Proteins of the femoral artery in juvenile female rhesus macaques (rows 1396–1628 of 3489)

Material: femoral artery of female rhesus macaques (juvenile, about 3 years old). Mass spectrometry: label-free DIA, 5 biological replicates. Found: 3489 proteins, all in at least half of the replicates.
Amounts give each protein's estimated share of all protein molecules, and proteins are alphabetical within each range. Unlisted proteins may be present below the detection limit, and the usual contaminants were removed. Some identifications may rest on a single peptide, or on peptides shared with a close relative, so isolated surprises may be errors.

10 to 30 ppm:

| Id | Accession | Name |
| --- | --- | --- |
| A0A1D5Q3T2 | A0A1D5Q3T2 |  |
| A0A1D5Q3W5 | A0A1D5Q3W5 |  |
| A0A1D5Q4R2 | A0A1D5Q4R2 |  |
| A0A1D5Q782 | A0A1D5Q782 |  |
| A0A1D5Q7D1 | A0A1D5Q7D1 |  |
| A0A1D5Q7J2 | A0A1D5Q7J2 |  |
| A0A1D5Q8E6 | A0A1D5Q8E6 |  |
| A0A1D5Q8V1 | A0A1D5Q8V1 |  |
| A0A1D5Q9F0 | A0A1D5Q9F0 |  |
| A0A1D5Q9P4 | A0A1D5Q9P4 |  |
| A0A1D5QBC4 | A0A1D5QBC4 | RNA-binding protein 3 |
| A0A1D5QEH5 | A0A1D5QEH5 |  |
| A0A1D5QEU0 | A0A1D5QEU0 |  |
| A0A1D5QFW7 | A0A1D5QFW7 |  |
| A0A1D5QG28 | A0A1D5QG28 |  |
| A0A1D5QG31 | A0A1D5QG31 |  |
| A0A1D5QG35 | A0A1D5QG35 |  |
| A0A1D5QGF0 | A0A1D5QGF0 |  |
| A0A1D5QJB5 | A0A1D5QJB5 |  |
| A0A1D5QNC7 | A0A1D5QNC7 |  |
| A0A1D5QQR3 | A0A1D5QQR3 |  |
| A0A1D5QSP7 | A0A1D5QSP7 |  |
| A0A1D5QTJ0 | A0A1D5QTJ0 |  |
| A0A1D5QWL9 | A0A1D5QWL9 |  |
| A0A1D5R1D9 | A0A1D5R1D9 |  |
| A0A1D5R1I7 | A0A1D5R1I7 |  |
| A0A1D5R1Z8 | A0A1D5R1Z8 |  |
| A0A1D5R2G8 | A0A1D5R2G8 |  |
| A0A1D5R4A9 | A0A1D5R4A9 |  |
| A0A1D5R6T2 | A0A1D5R6T2 |  |
| A0A1D5R749 | A0A1D5R749 |  |
| A0A1D5RDT9 | A0A1D5RDT9 |  |
| A0A1D5RF77 | A0A1D5RF77 |  |
| A0A1D5RFP2 | A0A1D5RFP2 |  |
| A0A1D5RJ26 | A0A1D5RJ26 |  |
| A0A1D5RJ46 | A0A1D5RJ46 |  |
| ABR | F6Y9W7 | Active breakpoint cluster region-related protein |
| ACLY | A0A1D5QSI7 | ATP-citrate synthase |
| AFAP1 | A0A1D5QGJ2 | Actin filament-associated protein 1 |
| AGRN | H9FU64 | Agrin |
| AHNAK2 | H9FCV7 | Protein AHNAK2 |
| AIP | F7H7B6 | peptidylprolyl isomerase |
| ALAD | H9EVD3 | Delta-aminolevulinic acid dehydratase |
| AP2A1 | H9FQK7 | AP-2 complex subunit alpha |
| AP2A2 | H9Z5S3 | AP-2 complex subunit alpha |
| APMAP | G7N355 | Adipocyte plasma membrane-associated protein |
| ARGLU1 | F7HNY2 | Arginine and glutamate rich 1 |
| ARHGAP17 | A0A1D5Q9C2 | Rho GTPase-activating protein 17 |
| ARHGEF17 | F7DFN9 | Rho guanine nucleotide exchange factor 17 |
| ATP6V0D1 | A0A1D5RDE4 | V-type proton ATPase subunit |
| ATP6V1E1 | A0A1D5Q5L0 | ATPase H+ transporting V1 subunit E1 |
| BCAT2 | F6ZG15 | Branched-chain-amino-acid aminotransferase |
| C14H11orf68 | A0A1D5QRN8 | Basophilic leukemia-expressed protein Bles03 |
| C1QBP | F7HPK9 | Complement component 1 Q subcomponent-binding protein, mitochondrial |
| C1QC | F7HEL0 | Complement C1q C chain |
| C5 | F7GHV1 | Complement C5 |
| CAB39 | F6Y0R1 | Calcium-binding protein 39 |
| CENPE | F6QD40 | Centromere-associated protein E |
| CEPT1 | F7HL54 | Choline/ethanolaminephosphotransferase 1 |
| CHMP1B | H9EQ92 | Charged multivesicular body protein 1b |
| CMA1 | F6SAJ2 | Chymase |
| COPG1 | F6Z238 | Coatomer subunit gamma |
| COPS6 | F6YPF9 | COP9 signalosome complex subunit 6 |
| CORO1A | G7NQK0 | Coronin |
| CREB1 | F6Z7F5 | cAMP responsive element binding protein 1 |
| CROCC | F7F2G6 | Ciliary rootlet coiled-coil, rootletin |
| CTSZ | G7N4B3 | Cathepsin Z |
| CYC1 | F7DMP6 | Cytochrome c1, heme protein, mitochondrial |
| DAPK3 | A0A1D5QUH7 | non-specific serine/threonine protein kinase |
| DECR2 | F6Y8P4 | Nucleoside diphosphate kinase, mitochondrial |
| DHRS1 | F6TF03 | Dehydrogenase/reductase SDR family member 1 |
| DNAJB1 | H9FTU6 | DnaJ heat shock protein family (Hsp40) member B1 |
| DYNC1LI2 | A0A1D5RCQ6 | Dynein light intermediate chain |
| EFEMP2 | F6QSF0 | EGF-containing fibulin-like extracellular matrix protein 2 |
| EGK_01803 | G7MEY5 | ADP-ribosylation factor-like protein 8A |
| EGK_01892 | G7MF61 | Torsin-1A-interacting protein 1 |
| EGK_02392 | G7N4S9 | Junctophilin-2 |
| EGK_02919 | G7N3J5 | NIPSNAP domain-containing protein |
| EGK_03366 | G7N653 | Protein mago nashi-like protein 2 |
| EGK_03571 | G7N6T3 | Alpha-1 type II collagen |
| EGK_03771 | G7N7A0 | SAP domain-containing ribonucleoprotein |
| EGK_04078 | G7N571 | Leukotriene A(4) hydrolase |
| EGK_04130 | G7N5B1 | Thioredoxin reductase 1, cytoplasmic |
| EGK_04259 | G7N5T5 | Cytochrome c oxidase subunit |
| EGK_04544 | G7N8C0 | Peptidyl-prolyl cis-trans isomerase |
| EGK_04557 | G7N8D0 | Endoplasmic reticulum junction formation protein lunapark |
| EGK_06964 | G7NCD2 | Probable ATP-dependent RNA helicase DDX6 |
| EGK_10578 | G7NNJ2 | Delta(3,5)-Delta(2,4)-dienoyl-CoA isomerase, mitochondrial |
| EGK_10862 | G7NNS2 | Trans-1,2-dihydrobenzene-1,2-diol dehydrogenase |
| EGK_21102 | G7NSL4 | Uncharacterized protein |
| EGK_21395 | G8F1Q1 | Ig-like domain-containing protein |
| EIF3A | F7EKN1 | Eukaryotic translation initiation factor 3 subunit A |
| EIF3D | A0A1D5Q459 | Eukaryotic translation initiation factor 3 subunit D |
| EPRS | I0FPX4 | Bifunctional glutamate/proline--tRNA ligase |
| EPS15L1 | A0A1D5QFR2 | Epidermal growth factor receptor substrate 15-like 1 |
| ERGIC1 | F6V773 | Endoplasmic reticulum-Golgi intermediate compartment protein |
| EXOC1 | F7F541 | Exocyst complex component 1 |
| F12 | F7FY72 | Coagulation factor XII |
| F6Q0L1 | F6Q0L1 |  |
| F6QDA6 | F6QDA6 |  |
| F6QQG1 | F6QQG1 |  |
| F6RSH7 | F6RSH7 |  |
| F6RWR8 | F6RWR8 |  |
| F6SI61 | F6SI61 |  |
| F6TLR3 | F6TLR3 |  |
| F6TS77 | F6TS77 |  |
| F6UHS5 | F6UHS5 |  |
| F6W8L6 | F6W8L6 |  |
| F7D9J7 | F7D9J7 |  |
| F7DQQ2 | F7DQQ2 |  |
| F7E5P0 | F7E5P0 | V-type proton ATPase catalytic subunit A |
| F7E6U0 | F7E6U0 |  |
| F7FG46 | F7FG46 | Thioredoxin domain-containing protein 12 |
| F7GXQ7 | F7GXQ7 |  |
| FDPS | F7FI27 | Farnesyl pyrophosphate synthase |
| FKBP10 | F7H5Q0 | peptidylprolyl isomerase |
| FUCA1 | F6Z3H3 | Tissue alpha-L-fucosidase |
| FXR1 | F6W8C6 | RNA-binding protein FXR1 |
| G3BP1 | F7GTP0 | Ras GTPase-activating protein-binding protein 1 |
| G7MTQ3 | G7MTQ3 |  |
| GALE | H9EVN6 | UDP-glucose 4-epimerase |
| GALK1 | F7DF76 | Galactokinase |
| GARS1 | H9FSS9 | Glycine--tRNA ligase |
| GIMAP4 | F6W7B1 | GTPase, IMAP family member 4 |
| GNAI1 | F7EZT2 | Guanine nucleotide-binding protein G(i) subunit alpha-1 |
| GNG10 | A0A1D5RGW5 | Guanine nucleotide-binding protein subunit gamma |
| GNG12 | I0FMD9 | Guanine nucleotide-binding protein subunit gamma |
| GSTA4 | A0A1D5QV65 | glutathione transferase |
| H1-1 | G7MR13 | H1.1 linker histone, cluster member |
| H1-10 | F6Z1X9 | H1.10 linker histone |
| H9FN79 | H9FN79 |  |
| HACD3 | A0A1D5QW53 | Very-long-chain (3R)-3-hydroxyacyl-CoA dehydratase |
| HDGF | H9EWD6 | Heparin binding growth factor |
| HIBCH | A0A1D5Q9L3 | 3-hydroxyisobutyryl-CoA hydrolase |
| HIP1 | F7C2D3 | Huntingtin-interacting protein 1-related protein |
| HNRNPL | F7AN89 | Heteroous nuclear ribonucleoprotein L |
| IGF2 | A0A1D5R7J7 | Insulin-like growth factor 2 |
| IGFBP5 | F6YKJ0 | Insulin-like growth factor-binding protein 5 |
| IGFBP6 | G7N736 | Insulin-like growth factor-binding protein 6 |
| ILF3 | F7FLC1 | Interleukin enhancer binding factor 3 |
| KLC2 | F6QRB8 | Kinesin light chain |
| KLKB1 | A0A1D5Q7U7 | Plasma kallikrein |
| KRT19 | F7A635 | Keratin, type I cytoskeletal 19 |
| LMAN1 | F6SS58 | Lectin, mannose binding 1 |
| LNPEP | F7A1I2 | Leucyl-cystinyl aminopeptidase |
| LOC100425930 | F7DRM2 | Tryptase delta 1 |
| LOC705696 | G7NQG9 | Eukaryotic translation initiation factor 3 subunit C |
| LOC715687 | A0A1D5Q3B0 | Phosphoserine phosphatase |
| LOC716188 | F7BTR7 | Nipsnap homolog 3B |
| LOC717946 | F6RQ47 | U8 snoRNA-decapping enzyme |
| LRG1 | F7HCV8 | Leucine rich alpha-2-glycoprotein 1 |
| LRRC59 | F7HBZ3 | Leucine-rich repeat-containing protein 59 |
| MAMDC2 | F7HRZ5 | MAM domain-containing protein 2 |
| MAP3K20 | F7FLS9 | Mitogen-activated protein kinase kinase kinase 20 |
| MAT2B | F6RZ93 | Methionine adenosyltransferase 2 subunit beta |
| MATR3 | F7CYK2 | Matrin-3 |
| MESD | G7MYN0 | LRP chaperone MESD |
| MRPS36 | H9YXX5 | 28S ribosomal protein S36, mitochondrial |
| NDUFA10 | A0A1D5QYX5 | NADH dehydrogenase [ubiquinone] 1 alpha subcomplex subunit 10, mitochondrial |
| NDUFA13 | I0FJX5 | NADH dehydrogenase [ubiquinone] 1 alpha subcomplex subunit 13 |
| NDUFB4 | F7GV51 | NADH dehydrogenase [ubiquinone] 1 beta subcomplex subunit 4 |
| NDUFS2 | H9FMK6 | NADH dehydrogenase [ubiquinone] iron-sulfur protein 2, mitochondrial |
| NECAP2 | F7G2X8 | NECAP endocytosis associated 2 |
| NENF | F6UN10 | Neudesin |
| NHLRC2 | A0A1D5QBG4 | NHL repeat-containing protein 2 |
| NIT1 | F6V145 | Deaminated glutathione amidase |
| NT5C2 | F7GXG1 | Cytosolic purine 5'-nucleotidase |
| NUBP1 | F7BT11 | Cytosolic Fe-S cluster assembly factor NUBP1 |
| NXN | F6VRC1 | Nucleoredoxin |
| PACSIN3 | G7NDG4 | Protein kinase C and casein kinase substrate in neurons 3 |
| PAICS | F7GPV6 | Bifunctional phosphoribosylaminoimidazole carboxylase/phosphoribosylaminoimidazole succinocarboxamide synthetase |
| PCOLCE2 | F6WTG2 | Procollagen C-endopeptidase enhancer 2 |
| PDCD5 | F6S8R2 | Programmed cell death protein 5 |
| PDXDC1 | A0A1D5Q336 | Pyridoxal-dependent decarboxylase domain-containing protein 1 |
| PHPT1 | H9ER03 | 14 kDa phosphohistidine phosphatase |
| PITPNB | F7G7C4 | Phosphatidylinositol transfer protein beta isoform |
| PLCD1 | F6SRP9 | Phosphoinositide phospholipase C |
| PLPP3 | F6WFB2 | Phospholipid phosphatase 3 |
| PLS1 | F7EA87 | Plastin 1 |
| PML | H9EY33 | Protein PML |
| PRKAA1 | F7HR71 | 5'-AMP-activated protein kinase catalytic subunit alpha-1 |
| PRPF19 | G7ND29 | Pre-mRNA-processing factor 19 |
| PSMC4 | F7HIL8 | 26S proteasome regulatory subunit 6B |
| PSMD11 | G7NGU5 | 26S proteasome non-ATPase regulatory subunit 11 |
| PSMD2 | F6R1X3 | 26S proteasome non-ATPase regulatory subunit 2 |
| PSMD6 | F7GFM2 | 26S proteasome non-ATPase regulatory subunit 6 |
| PTBP2 | H9FXV6 | Polypyrimidine tract-binding protein 2 |
| PTPRA | F6TLA3 | Receptor-type tyrosine-protein phosphatase alpha |
| QARS1 | A0A1D5QUA8 | Glutamine--tRNA ligase |
| RAB18 | A0A1D5QMG4 | Ras-related protein Rab-18 |
| RAB4A | A0A1D5QP18 | Ras-related protein Rab-4 |
| RAB8A | F7AVY7 | small monomeric GTPase |
| RBBP7 | F7GGZ7 | Histone-binding protein RBBP7 isoform 2 |
| RCN1 | H9EU26 | Reticulocalbin-1 |
| RCN2 | A0A1D5QPK9 | Reticulocalbin-3 |
| ROCK2 | F6VT97 | Rho-associated protein kinase |
| RPL3 | F6R318 | 60S ribosomal protein L3 |
| RPL32 | F7B979 | Ribosomal protein L32 |
| RRBP1 | F6TEB4 | Ribosome-binding protein 1 |
| RTN1 | I2CY00 | Reticulon |
| SACM1L | F7CVR8 | Phosphatidylinositol-3-phosphatase SAC1 |
| SBDS | G7MP28 | Ribosome maturation protein SBDS |
| SETD7 | A0A1D5R2S6 | Histone-lysine N-methyltransferase SETD7 |
| SNTA1 | H9FYU3 | Alpha-1-syntrophin |
| SNX1 | F6QIL5 | Sorting nexin-1 |
| SNX9 | A0A1D5QX94 | Sorting nexin |
| SORD | F6XVN0 | Sorbitol dehydrogenase |
| SRSF11 | F6RMA5 | Serine and arginine rich splicing factor 11 |
| SRSF6 | H9FYE8 | Serine and arginine rich splicing factor 6 |
| SSB | H9FYW7 | La ribonucleoprotein |
| STK24 | F7H3J5 | Serine/threonine-protein kinase 24 |
| STK26 | F7E7U8 | Serine/threonine-protein kinase 26 |
| SUB1 | F7AF44 | Activated RNA polymerase II transcriptional coactivator p15 |
| SURF4 | F6Z001 | Surfeit locus protein 4 |
| TARDBP | H9EMX3 | TAR DNA-binding protein 43 |
| THBS4 | A0A1D5Q9V7 | Thrombospondin-4 |
| THTPA | A0A1D5QKN1 | Thiamine-triphosphatase |
| TINF2 | A0A1D5QIF0 | Ubiquitin-like protein NEDD8 |
| TMED10 | A0A1D5R1P2 | Transmembrane emp24 domain-containing protein 10 |
| TMEM167A | F6UX17 | Protein kish |
| TMEM245 | F6YZK4 | Transmembrane protein 245 |
| TMEM65 | H9F877 | Transmembrane protein 65 |
| TNS2 | A0A1D5QKQ8 | Tensin-2 |
| TRIO | H9FJM3 | Triple functional domain protein |
| U2AF2 | F6RZR0 | Splicing factor U2AF subunit |
| UBE2Z | H9F923 | Ubiquitin-conjugating enzyme E2 Z |
| UPF1 | A0A1D5Q6X2 | Regulator of nonsense transcripts 1 |
| UTRN | F6R0R2 | Utrophin |
| VILL | F7CMM5 | Villin like |
| VPS25 | F6UGE3 | Vacuolar protein-sorting-associated protein 25 |
| VPS29 | A0A1D5QIR8 | Vacuolar protein sorting-associated protein 29 |
| VWA5A | G7NCN9 | von Willebrand factor A domain-containing protein 5A |
| WARS1 | F6QVP0 | Solute carrier family 25 member 47 |